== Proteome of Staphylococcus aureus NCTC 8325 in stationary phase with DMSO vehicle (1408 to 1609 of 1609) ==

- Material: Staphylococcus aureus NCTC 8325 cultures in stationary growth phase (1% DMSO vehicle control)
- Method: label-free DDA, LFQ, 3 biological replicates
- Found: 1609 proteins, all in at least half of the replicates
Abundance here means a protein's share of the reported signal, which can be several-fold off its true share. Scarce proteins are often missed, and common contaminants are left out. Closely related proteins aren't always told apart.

Aromatic acid exporter family protein (SAOUHSC_02001): 25 ppm; Threonylcarbamoyl-AMP synthase (SAOUHSC_02357): 24 ppm; Transcriptional regulator, lysR family, putative (SAOUHSC_00434): 24 ppm; PepSY domain-containing protein (SAOUHSC_01456): 24 ppm; Aminoacyltransferase FemA (SAOUHSC_02696): 24 ppm; ABC transporter domain protein (SAOUHSC_01948): 24 ppm; 1-phosphatidylinositol phosphodiesterase (plc): 24 ppm; Transcriptional regulator, putative (SAOUHSC_02664): 24 ppm; Protein NrdI (nrdI): 24 ppm; Gamma-hemolysin h-gamma-ii subunit, putative (SAOUHSC_02708): 24 ppm; HTH lysR-type domain-containing protein (SAOUHSC_02608): 24 ppm; PadR domain-containing protein (SAOUHSC_03027): 24 ppm; Ribonuclease P protein component (rnpA): 24 ppm; Energy-coupling factor transporter ATP-binding protein EcfA2 (ecfA2): 24 ppm; HD domain-containing protein (SAOUHSC_02324): 24 ppm; Chemotaxis inhibitory protein (chp): 24 ppm; Teichoic acid D-alanyltransferase (SAOUHSC_00870): 24 ppm, found in 2 of 3; Cytosolic protein (SAOUHSC_00345): 24 ppm; Methyltransf_25 domain-containing protein (SAOUHSC_00237): 24 ppm; ThrE domain-containing protein (SAOUHSC_00759): 24 ppm; GAF domain-containing protein (SAOUHSC_02677): 23 ppm; N-acetyltransferase domain-containing protein (SAOUHSC_02248): 23 ppm.
Uncharacterized lipoprotein SAOUHSC_00054 (SAOUHSC_00054): 23 ppm; DUF4467 domain-containing protein (SAOUHSC_02695): 23 ppm; Na(+)/H(+) antiporter subunit G1 (mnhG1): 23 ppm; HTH gntR-type domain-containing protein (SAOUHSC_00439): 23 ppm; CCA tRNA nucleotidyltransferase (SAOUHSC_01474): 23 ppm; Lactamase_B domain-containing protein (SAOUHSC_00024): 23 ppm; TIGR01741 family protein (SAOUHSC_00278): 23 ppm; Holo-[acyl-carrier-protein] synthase (acpS): 22 ppm; Heme chaperone HemW (SAOUHSC_01686): 22 ppm; Type VII secretion system extracellular protein B (esxB): 22 ppm; Noncanonical pyrimidine nucleotidase, YjjG family (SAOUHSC_01137): 22 ppm; DUF4352 domain-containing protein (SAOUHSC_01919): 22 ppm, found in 2 of 3; YycI domain-containing protein (SAOUHSC_00023): 22 ppm; YlbF family regulator (SAOUHSC_01270): 22 ppm; N-acetyltransferase domain-containing protein (SAOUHSC_02686): 22 ppm; bPH_2 domain-containing protein (SAOUHSC_02307): 22 ppm; Amino acid ABC transporter-like protein, putative (SAOUHSC_02729): 22 ppm; Lipoteichoic acid synthase (ltaS): 22 ppm; Uncharacterized protein (SAOUHSC_00977): 22 ppm; Urease accessory protein UreE (ureE): 21 ppm; Phosphoesterase (SAOUHSC_01108): 21 ppm; Adapter protein MecA (mecA): 21 ppm.
tRNA pseudouridine synthase A (truA): 21 ppm; EMYY motif lipoprotein (SAOUHSC_00754): 21 ppm; Thioredoxin domain-containing protein (SAOUHSC_02845): 21 ppm; N-acetylmuramoyl-L-alanine amidase, putative (SAOUHSC_02580): 21 ppm; YbhB/YbcL family Raf kinase inhibitor-like protein (SAOUHSC_00917): 21 ppm; CobW C-terminal domain-containing protein (SAOUHSC_00410): 21 ppm; ABC transporter ATP-binding protein/permease (SAOUHSC_00692): 21 ppm; Protein translocase subunit SecG (SAOUHSC_00801): 21 ppm, found in 2 of 3; Prephenate dehydratase (SAOUHSC_02135): 20 ppm, found in 2 of 3; Processive diacylglycerol beta-glucosyltransferase (ugtP): 20 ppm; Oleate hydratase (SAOUHSC_00061): 20 ppm, found in 2 of 3; DUF4889 domain-containing protein (SAOUHSC_01459): 20 ppm; Sodium-dependent dicarboxylate transporter SdcS (sdcS): 20 ppm; Low molecular weight protein-tyrosine-phosphatase PtpB (ptpB): 20 ppm; HTH tetR-type domain-containing protein (SAOUHSC_02867): 20 ppm; Spermidine/putrescine ABC transporter, spermidine/putrescine-binding protein, putative (SAOUHSC_01049): 20 ppm; Choline transporter, putative (SAOUHSC_02937): 20 ppm, found in 2 of 3; Uncharacterized protein (SAOUHSC_03041): 20 ppm, found in 2 of 3; 3-dehydroquinate dehydratase (aroD): 20 ppm; DUF4888 domain-containing protein (SAOUHSC_01944): 20 ppm, found in 2 of 3; Purine nucleoside phosphorylase (SAOUHSC_01152): 20 ppm; Urease accessory protein UreG (ureG): 20 ppm.
RNA methyltransferase, TrmA family, putative (SAOUHSC_02113): 20 ppm; Orotate phosphoribosyltransferase (pyrE): 20 ppm; Auxiliary protein GraX (graX): 20 ppm; Clumping factor B (clfB): 20 ppm; Radical SAM core domain-containing protein (SAOUHSC_01877): 19 ppm; Na+/proline symporter (SAOUHSC_00294): 19 ppm; Inositol monophosphatase family protein (SAOUHSC_02584): 19 ppm, found in 2 of 3; CDP-diacylglycerol--glycerol-3-phosphate 3-phosphatidyltransferase (SAOUHSC_01260): 19 ppm; GP-PDE domain-containing protein (SAOUHSC_00897): 19 ppm; DUF1934 family protein (SAOUHSC_00610): 19 ppm; Uncharacterized protein (SAOUHSC_01297): 19 ppm; Nuclease SbcCD subunit D (sbcD): 19 ppm; Histidinol-phosphate aminotransferase (hisC): 19 ppm, found in 2 of 3; HTH marR-type domain-containing protein (SAOUHSC_02530): 19 ppm, found in 2 of 3; Phosphotransferase system, EIIC domain protein (SAOUHSC_01992): 18 ppm; Tetratricopeptide repeat protein (SAOUHSC_00784): 18 ppm; Molybdopterin-guanine dinucleotide biosynthesis protein MobB (SAOUHSC_02541): 18 ppm; Phage protein (SAOUHSC_00376): 18 ppm; Uncharacterized protein (SAOUHSC_00972): 18 ppm; SDR family NAD(P)-dependent oxidoreductase (SAOUHSC_02898): 18 ppm; HTH-type transcriptional regulator NorG (SAOUHSC_00497): 18 ppm; APH domain-containing protein (SAOUHSC_01866): 18 ppm.
Lactamase_B domain-containing protein (SAOUHSC_01864): 18 ppm; Putative antiporter subunit mnhE2 (mnhE2): 18 ppm; Large ribosomal subunit protein bL34 (rpmH): 17 ppm; HTH tetR-type domain-containing protein (SAOUHSC_02631): 17 ppm, found in 2 of 3; Permease (SAOUHSC_01382): 17 ppm; Maltodextrin-binding protein (SAOUHSC_00176): 17 ppm; Mannitol-specific phosphotransferase enzyme IIA component (SAOUHSC_00313): 17 ppm; Heme sensor protein HssS (hssS): 17 ppm; Phi PVL ORF 30-like protein (SAOUHSC_01580): 17 ppm, found in 2 of 3; DUF1798 family protein (SAOUHSC_01464): 17 ppm; Galactose-6-phosphate isomerase subunit LacB (lacB): 17 ppm; UDP-N-acetylglucosamine--peptide N-acetylglucosaminyltransferase stabilizing protein GtfB (gtfB): 17 ppm; GCN5-related N-acetyltransferase (SAOUHSC_02653): 17 ppm; Uncharacterized protein (SAOUHSC_02471): 17 ppm; Oxidored_FMN domain-containing protein (SAOUHSC_00302): 17 ppm; DUF72 domain-containing protein (SAOUHSC_00858): 17 ppm, found in 2 of 3; Riboflavin biosynthesis protein RibD (SAOUHSC_01889): 17 ppm, found in 2 of 3; YlbF family regulator (SAOUHSC_01070): 16 ppm; PTS system lactose-specific EIIA component (SAOUHSC_02451): 16 ppm; DUF4930 family protein (SAOUHSC_01761): 16 ppm; Peptide methionine sulfoxide reductase MsrA 1 (msrA1): 16 ppm, found in 2 of 3; YihY/virulence factor BrkB family protein (SAOUHSC_02097): 16 ppm.
Membrane protein, putative (SAOUHSC_02733): 16 ppm; Amino acid ABC transproter, permease protein, putative (SAOUHSC_02698): 16 ppm; Phosphomethylpyrimidine kinase (SAOUHSC_02330): 16 ppm; Shikimate kinase (aroK): 16 ppm; Accessory Sec system protein Asp1 (asp1): 16 ppm; Pyrazinamidase/nicotinamidase, putative (SAOUHSC_02139): 16 ppm, found in 2 of 3; Response regulator transcription factor (SAOUHSC_01314): 15 ppm; AI-2E family transporter (SAOUHSC_01358): 15 ppm; Pyrrolidone-carboxylate peptidase (pcp): 15 ppm, found in 2 of 3; Na(+)/H(+) antiporter subunit A1 (mnhA1): 15 ppm, found in 2 of 3; Methylated-DNA--protein-cysteine methyltransferase (SAOUHSC_02861): 15 ppm, found in 2 of 3; Chorismate binding enzyme, putative (SAOUHSC_00724): 15 ppm; N-acetyltransferase domain-containing protein (SAOUHSC_00687): 15 ppm; Uncharacterized protein (SAOUHSC_02910): 15 ppm; tRNA-specific adenosine deaminase (tadA): 15 ppm; PTS system lactose-specific EIICB component (SAOUHSC_02450): 14 ppm; DNA_pol3_delta domain-containing protein (SAOUHSC_01690): 14 ppm; Molybdenum transport ATP-binding protein ModC, putative (SAOUHSC_02546): 14 ppm; Rrf2 family transcriptional regulator (SAOUHSC_00582): 14 ppm; DUF1129 family protein (SAOUHSC_03026): 14 ppm; DUF1129 family protein (SAOUHSC_00683): 14 ppm; Acetolactate synthase, putative (SAOUHSC_02468): 14 ppm.
Staphyloferrin A synthase (sfnaB): 14 ppm, found in 2 of 3; Uncharacterized lipoprotein SAOUHSC_02788 (SAOUHSC_02788): 14 ppm; Pectate_lyase_3 domain-containing protein (SAOUHSC_02138): 14 ppm; Exonuclease domain-containing protein (SAOUHSC_02110): 14 ppm; Chorismate_bind domain-containing protein (SAOUHSC_00723): 14 ppm, found in 2 of 3; Isoprenylcysteine carboxyl methyltransferase family protein (SAOUHSC_00182): 14 ppm, found in 2 of 3; Aspartokinase (SAOUHSC_01319): 14 ppm; Signal peptidase I (SAOUHSC_00902): 14 ppm, found in 2 of 3; Ribonuclease M5 (rnmV): 13 ppm; N-acetyltransferase domain-containing protein (SAOUHSC_00430): 13 ppm; Heptaprenylglyceryl phosphate synthase (pcrB): 13 ppm; Aminotran_5 domain-containing protein (SAOUHSC_01825): 13 ppm; PTS system component, putative (SAOUHSC_00215): 13 ppm; Probable ketoamine kinase SAOUHSC_02908 (SAOUHSC_02908): 13 ppm; Uncharacterized protein (SAOUHSC_01324): 13 ppm; 4-hydroxy-tetrahydrodipicolinate synthase (dapA): 12 ppm, found in 2 of 3; MpsC domain-containing protein (SAOUHSC_00141): 12 ppm; Putative multidrug export ATP-binding/permease protein SAOUHSC_02003 (SAOUHSC_02003): 12 ppm; Magnesium transporter CorA family protein (SAOUHSC_02660): 12 ppm; Na+/H+ antiporter, putative (SAOUHSC_02601): 12 ppm; DUF488 domain-containing protein (SAOUHSC_00202): 12 ppm; Metal-staphylopine import system ATP-binding protein CntD (cntD): 12 ppm, found in 2 of 3.
VOC domain-containing protein (SAOUHSC_02828): 12 ppm, found in 2 of 3; Copper-exporting P-type ATPase (copA): 12 ppm; 1,4-dihydroxy-2-naphthoate octaprenyltransferase (menA): 11 ppm; Uncharacterized lipoprotein SAOUHSC_02789 (SAOUHSC_02789): 11 ppm, found in 2 of 3; HTH tetR-type domain-containing protein (SAOUHSC_02659): 11 ppm; Lysostaphin resistance protein A (lyrA): 11 ppm, found in 2 of 3; Capsular polysaccharide biosynthesis protein Cap5D, putative (SAOUHSC_00117): 11 ppm, found in 2 of 3; Histidine kinase (SAOUHSC_01981): 11 ppm; Amino acid ABC transporter, permease protein, putative (SAOUHSC_02741): 11 ppm, found in 2 of 3; N-acetyltransferase domain-containing protein (SAOUHSC_02551): 11 ppm, found in 2 of 3; Sensor protein kinase WalK (SAOUHSC_01799): 11 ppm; SSD domain-containing protein (SAOUHSC_02866): 11 ppm, found in 2 of 3; Orn/Lys/Arg decarboxylase, putative (SAOUHSC_00450): 10 ppm, found in 2 of 3; Peptide ABC transporter, ATP-binding protein, putative (SAOUHSC_00167): 10 ppm; Staphylococcal secretory antigen SsaA (ssaA): 10 ppm; Protein flp (flp): 10 ppm; CobW C-terminal domain-containing protein (SAOUHSC_00695): 10 ppm; PTS system, glucose-specific IIBC component, putative (SAOUHSC_00209): 10 ppm, found in 2 of 3; Response regulator protein GraR (graR): 9.7 ppm, found in 2 of 3; Bacteriophage L54a, antirepressor, putative (SAOUHSC_02080): 9.4 ppm; Pseudouridine synthase (SAOUHSC_01870): 9.3 ppm, found in 2 of 3; PfkB family carbohydrate kinase family, putative (SAOUHSC_00291): 9.1 ppm.
DUF3885 domain-containing protein (SAOUHSC_02458): 8.9 ppm, found in 2 of 3; Riboflavin biosynthesis protein RibBA (ribBA): 8.7 ppm; Thioredoxin domain-containing protein (SAOUHSC_00841): 8.7 ppm; Tryptophan synthase beta chain (trpB): 8.6 ppm, found in 2 of 3; Nudix hydrolase domain-containing protein (SAOUHSC_01913): 8.6 ppm, found in 2 of 3; RES domain-containing protein (SAOUHSC_00166): 7.5 ppm; Abhydrolase_3 domain-containing protein (SAOUHSC_00661): 7.3 ppm, found in 2 of 3; Uncharacterized protein (SAOUHSC_00428): 7.1 ppm, found in 2 of 3; Staphylococcal complement inhibitor (SAOUHSC_00191): 6.9 ppm; ThiF domain-containing protein (SAOUHSC_02545): 6.7 ppm, found in 2 of 3; Putative hemin transport system permease protein HrtB (SAOUHSC_00285): 6.7 ppm; Putative 2-succinyl-6-hydroxy-2,4-cyclohexadiene-1-carboxylate synthase (menH): 6.6 ppm, found in 2 of 3; Metal-staphylopine import system ATP-binding protein CntF (cntF): 6.5 ppm, found in 2 of 3; Accessory Sec system protein Asp3 (asp3): 6.4 ppm, found in 2 of 3; Uroporphyrinogen-III C-methyltransferase (SAOUHSC_02682): 6 ppm, found in 2 of 3; Teichoic acid translocation permease protein TagG (SAOUHSC_02008): 5.9 ppm; Pyr_redox_2 domain-containing protein (SAOUHSC_00037): 5.9 ppm; Heat-inducible transcription repressor HrcA (hrcA): 5.7 ppm, found in 2 of 3; DUF4467 domain-containing protein (SAOUHSC_00279): 5.6 ppm, found in 2 of 3; AA_permease domain-containing protein (SAOUHSC_01787): 5.2 ppm, found in 2 of 3; Uncharacterized protein (SAOUHSC_01173): 5.2 ppm, found in 2 of 3; TIGR01741 family protein (SAOUHSC_00274): 5 ppm, found in 2 of 3.
Uncharacterized protein (SAOUHSC_02320): 4 ppm, found in 2 of 3; Conserved hypothetical phage protein (SAOUHSC_02226): 3.7 ppm, found in 2 of 3; Protoheme IX farnesyltransferase (ctaB): 3.7 ppm; M50 family metallopeptidase (SAOUHSC_00639): 2.4 ppm, found in 2 of 3.